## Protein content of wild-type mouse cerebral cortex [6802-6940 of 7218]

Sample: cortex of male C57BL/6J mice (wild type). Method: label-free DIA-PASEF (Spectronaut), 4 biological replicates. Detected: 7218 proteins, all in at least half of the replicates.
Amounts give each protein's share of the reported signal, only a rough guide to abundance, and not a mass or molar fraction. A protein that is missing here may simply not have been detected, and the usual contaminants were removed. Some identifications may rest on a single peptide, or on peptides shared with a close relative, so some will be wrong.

| gene name | protein id | protein name | amount (ppm) |
| --- | --- | --- | --- |
| Tor1aip2 | Q8BYU6 | Torsin-1A-interacting protein 2 | 6.4 |
| Mrpl20 | Q9CQL4 | Large ribosomal subunit protein bL20m | 6.4 |
| Dnajc12 | Q9R022 | DnaJ homolog subfamily C member 12 | 6.4 |
| Tox4 | Q8BU11 | TOX high mobility group box family member 4 | 6.4 |
| Naglu | O88325 | Alpha-N-acetylglucosaminidase | 6.4 |
| Khdc4 | Q3TCX3 | KH homology domain-containing protein 4 | 6.4 |
| Dcaf1 | Q80TR8 | DDB1- and CUL4-associated factor 1 | 6.3 |
| Qsox2 | Q3TMX7 | Sulfhydryl oxidase 2 | 6.3 |
| Rbmxl1 | Q91VM5 | RNA binding motif protein, X-linked-like-1 | 6.3 |
| Prkrip1 | Q9CWV6 | PRKR-interacting protein 1 | 6.3 |
| Arhgef40 | Q3UPH7 | Rho guanine nucleotide exchange factor 40 | 6.3 |
| B4gat1 | Q8BWP8 | Beta-1,4-glucuronyltransferase 1 | 6.3 |
| Myrip | Q8K3I4 | Rab effector MyRIP | 6.3 |
| Selenoh | Q3UQA7 | Selenoprotein H | 6.3 |
| Pipox | Q9D826 | Peroxisomal sarcosine oxidase | 6.3 |
| Tmem179 | Q8BHH9 | Transmembrane protein 179 | 6.3 |
| Irf3 | P70671 | Interferon regulatory factor 3 | 6.2 |
| Dennd6a | Q8BH65 | Protein DENND6A | 6.2 |
| Hs2st1 | Q8R3H7 | Heparan sulfate 2-O-sulfotransferase 1 | 6.2 |
| Grb10 | Q60760 | Growth factor receptor-bound protein 10 | 6.2 |
| Islr | Q6GU68 | Immunoglobulin superfamily containing leucine-rich repeat protein | 6.2 |
| Cavin3 | Q91VJ2 | Caveolae-associated protein 3 | 6.2 |
| Dolpp1 | Q9JMF7 | Dolichyldiphosphatase 1 | 6.2 |
| Btbd9 | Q8C726 | BTB/POZ domain-containing protein 9 | 6.2 |
| Capn7 | Q9R1S8 | Calpain-7 | 6.2 |
| Pigg | D3Z3Y1 | Phosphatidylinositol glycan anchor biosynthesis, class G | 6.2 |
| Dusp7 | Q91Z46 | Dual specificity protein phosphatase 7 | 6.2 |
| Rbm15 | Q0VBL3 | RNA-binding protein 15 | 6.2 |
| Fbxo27 | Q6DIA9 | F-box only protein 27 | 6.1 |
| Lypd1 | Q8BLC3 | Ly6/PLAUR domain-containing protein 1 | 6.1 |
| Phf2 | Q9WTU0 | Lysine-specific demethylase PHF2 | 6.1 |
| Carns1 | Q6ZPS2 | Carnosine synthase 1 | 6.1 |
| Slc12a4 | Q9JIS8 | Solute carrier family 12 member 4 | 6.1 |
| Med23 | Q80YQ2 | Mediator of RNA polymerase II transcription subunit 23 | 6.1 |
| Ift81 | O35594 | Intraflagellar transport protein 81 homolog | 6.1 |
| Nol4 | E9Q947 | Isoform of P60954, Nucleolar protein 4 | 6.1 |
| Rnf130 | Q8VEM1 | E3 ubiquitin-protein ligase RNF130 | 6.1 |
| Nfkbib | Q60778 | NF-kappa-B inhibitor beta | 6.1 |
| Rgs20 | Q9QZB1 | Regulator of G-protein signaling 20 | 6.1 |
| Neu1 | O35657 | Sialidase-1 | 6.1 |
| Neurl4 | Q5NCX5 | Neuralized-like protein 4 | 6.1 |
| Toe1 | Q9D2E2 | Target of EGR1 protein 1 | 6 |
| IntS13 | Q8QZV7 | Integrator complex subunit 13 | 6 |
| Mycb | Q6P8Z1 | Protein B-Myc | 6 |
| Chst12 | Q99LL3 | Carbohydrate sulfotransferase 12 | 6 |
| Rcsd1 | Q3UZA1 | CapZ-interacting protein | 6 |
| Ift80 | Q8K057 | Intraflagellar transport protein 80 homolog | 6 |
| Las1l | A2BE28 | Ribosomal biogenesis protein LAS1L | 6 |
| Pak1ip1 | Q9DCE5 | p21-activated protein kinase-interacting protein 1 | 6 |
| Tm9sf1 | Q9DBU0 | Transmembrane 9 superfamily member 1 | 6 |
| Pip5k1b | P70181 | Phosphatidylinositol 4-phosphate 5-kinase type-1 beta | 6 |
| Spta1 | P08032 | Spectrin alpha chain, erythrocytic 1 | 6 |
| Gpx7 | Q99LJ6 | Glutathione peroxidase 7 | 6 |
| Znf598 | Q80YR4 | E3 ubiquitin-protein ligase ZNF598 | 6 |
| Rbm12b2 | Q66JV4 | RNA-binding protein 12B-B | 6 |
| Znf385a | Q8VD12 | Zinc finger protein 385A | 6 |
| Nudt15 | Q8BG93 | Nucleotide triphosphate diphosphatase NUDT15 | 6 |
| Ep400 | Q8CHI8 | E1A-binding protein p400 | 5.9 |
| Cntnap3 | E9PY62 | Contactin-associated protein-like 3 | 5.9 |
| Dync2h1 | Q45VK7 | Cytoplasmic dynein 2 heavy chain 1 | 5.9 |
| Erich5 | Q8K0S2 | Glutamate-rich protein 5 | 5.9 |
| Cdk13 | Q69ZA1 | Cyclin-dependent kinase 13 | 5.9 |
| Rint1 | Q8BZ36 | RAD50-interacting protein 1 | 5.9 |
| Kcnj11 | Q61743 | ATP-sensitive inward rectifier potassium channel 11 | 5.9 |
| Pex26 | Q8BGI5 | Peroxisome assembly protein 26 | 5.8 |
| Gtpbp4 | Q99ME9 | GTP-binding protein 4 | 5.8 |
| Ankrd40 | Q5SUE8 | Ankyrin repeat domain-containing protein 40 | 5.8 |
| Noa1 | Q9JJG9 | Nitric oxide-associated protein 1 | 5.8 |
| Thoc7 | Q7TMY4 | THO complex subunit 7 homolog | 5.8 |
| Tprn | A2AI08 | Taperin | 5.8 |
| Itpr3 | P70227 | Inositol 1,4,5-trisphosphate-gated calcium channel ITPR3 | 5.8 |
| Rbm15b | Q6PHZ5 | Putative RNA-binding protein 15B | 5.8 |
| Rrm1 | P07742 | Ribonucleoside-diphosphate reductase large subunit | 5.8 |
| Cables2 | Q8K3M5 | CDK5 and ABL1 enzyme substrate 2 | 5.8 |
| Rsbn1 | Q80T69 | Lysine-specific demethylase 9 | 5.8 |
| Hp | Q61646 | Haptoglobin | 5.8 |
| A0A0U1RPA8 | A0A0U1RPA8 | Isoform of P42209, Septin-1 | 5.7 |
| Dalrd3 | Q6PJN8 | DALR anticodon-binding domain-containing protein 3 | 5.7 |
| Sumf2 | Q8BPG6 | Inactive C-alpha-formylglycine-generating enzyme 2 | 5.7 |
| Cdk19 | Q8BWD8 | Cyclin-dependent kinase 19 | 5.7 |
| Tle3 | Q08122 | Transducin-like enhancer protein 3 | 5.7 |
| Pde5a | Q8CG03 | cGMP-specific 3',5'-cyclic phosphodiesterase | 5.7 |
| Lifr | P42703 | Leukemia inhibitory factor receptor | 5.7 |
| Rab28 | Q99KL7 | Ras-related protein Rab-28 | 5.7 |
| Uxs1 | Q91XL3 | UDP-glucuronic acid decarboxylase 1 | 5.7 |
| Sgpp1 | Q9JI99 | Sphingosine-1-phosphate phosphatase 1 | 5.6 |
| Hk3 | Q3TRM8 | Hexokinase-3 | 5.6 |
| Fbxw2 | Q60584 | F-box/WD repeat-containing protein 2 | 5.6 |
| Ctsc | P97821 | Dipeptidyl peptidase 1 | 5.6 |
| Gtf3c3 | Q3TMP1 | General transcription factor IIIC, polypeptide 3 | 5.6 |
| Gm43951 | A0A0N4SUT6 | Predicted gene, 43951 | 5.6 |
| Btaf1 | E9QAE3 | B-TFIID TATA-box-binding protein-associated factor 1 | 5.6 |
| Klhl42 | Q8BFQ9 | Kelch-like protein 42 | 5.6 |
| Igdcc4 | Q9EQS9 | Immunoglobulin superfamily DCC subclass member 4 | 5.6 |
| Rbbp6 | A0A338P6W1 | Isoform of P97868, E3 ubiquitin-protein ligase RBBP6 | 5.5 |
| Dnph1 | Q80VJ3 | 5-hydroxymethyl-dUMP N-hydrolase | 5.5 |
| Panx1 | Q9JIP4 | Pannexin-1 | 5.5 |
| Pcnx3 | Q8VI59 | Pecanex-like protein 3 | 5.5 |
| Spen | Q62504 | Msx2-interacting protein | 5.5 |
| Limd1 | Q9QXD8 | LIM domain-containing protein 1 | 5.5 |
| Prrc2b | F8WHT3 | Isoform of Q7TPM1, Protein PRRC2B | 5.5 |
| Mbp | F6TYB7 | Isoform of P04370, Myelin basic protein | 5.5 |
| Pknox2 | Q8BG99 | Homeobox protein PKNOX2 | 5.5 |
| Tbc1d1 | Q60949 | TBC1 domain family member 1 | 5.5 |
| Rit1 | P70426 | GTP-binding protein Rit1 | 5.5 |
| Hpf1 | Q8CFE2 | Histone PARylation factor 1 | 5.4 |
| Shb | Q6PD21 | SH2 domain-containing adapter protein B | 5.4 |
| Sergef | Q80YD6 | Secretion-regulating guanine nucleotide exchange factor | 5.4 |
| Klhl7 | A0A0G2JF30 | Isoform of Q8BUL5, Kelch-like 7 (Drosophila), isoform CRA_c | 5.4 |
| Ctdspl2 | Q8BG15 | CTD small phosphatase-like protein 2 | 5.4 |
| Stom | P54116 | Stomatin | 5.4 |
| Scube1 | Q6NZL8 | Signal peptide, CUB and EGF-like domain-containing protein 1 | 5.4 |
| Unkl | Q5FWH2 | Putative E3 ubiquitin-protein ligase UNKL | 5.4 |
| Uck2 | Q99PM9 | Uridine-cytidine kinase 2 | 5.4 |
| Marf1 | Q8BJ34 | Meiosis regulator and mRNA stability factor 1 | 5.3 |
| Fxyd7 | P59648 | FXYD domain-containing ion transport regulator 7 | 5.3 |
| Camta2 | Q80Y50 | Calmodulin-binding transcription activator 2 | 5.3 |
| Sanbr | Q68FF0 | SANT and BTB domain regulator of class switch recombination | 5.3 |
| Snx25 | E9Q1K0 | Isoform of Q3ZT31, Sorting nexin-25 | 5.3 |
| Itih1 | Q61702 | Inter-alpha-trypsin inhibitor heavy chain H1 | 5.3 |
| Wdr59 | Q8C0M0 | GATOR2 complex protein WDR59 | 5.3 |
| Gch1 | Q05915 | GTP cyclohydrolase 1 | 5.3 |
| Ucp3 | P56501 | Putative mitochondrial transporter UCP3 | 5.3 |
| Dhx8 | A2A4P0 | ATP-dependent RNA helicase DHX8 | 5.3 |
| Ptp4a1 | Q63739 | Protein tyrosine phosphatase type IVA 1 | 5.3 |
| Pigz | Q8BTP0 | GPI alpha-1,2-mannosyltransferase 4 | 5.3 |
| Ankrd11 | E9Q4F7 | Ankyrin repeat domain-containing protein 11 | 5.3 |
| Inpp5e | Q9JII1 | Phosphatidylinositol polyphosphate 5-phosphatase type IV | 5.2 |
| Gpam | Q61586 | Glycerol-3-phosphate acyltransferase 1, mitochondrial | 5.2 |
| Coil | Q5SU73 | Coilin | 5.2 |
| Prelid1 | Q8R107 | PRELI domain-containing protein 1, mitochondrial | 5.2 |
| Rbm5 | Q91YE7 | RNA-binding protein 5 | 5.2 |
| Dnajc28 | Q8VCE1 | DnaJ homolog subfamily C member 28 | 5.2 |
| Tmem51 | Q99LG1 | Transmembrane protein 51 | 5.2 |
| Tepsin | Q3U3N6 | AP-4 complex accessory subunit Tepsin | 5.2 |
| Lingo3 | Q6GQU6 | Leucine-rich repeat and immunoglobulin-like domain-containing nogo receptor-interacting protein 3 | 5.2 |
| Foxo3 | Q9WVH4 | Forkhead box protein O3 | 5.2 |
| Psme4 | Q5SSW2 | Proteasome activator complex subunit 4 | 5.2 |
| Usf2 | Q64705 | Upstream stimulatory factor 2 | 5.2 |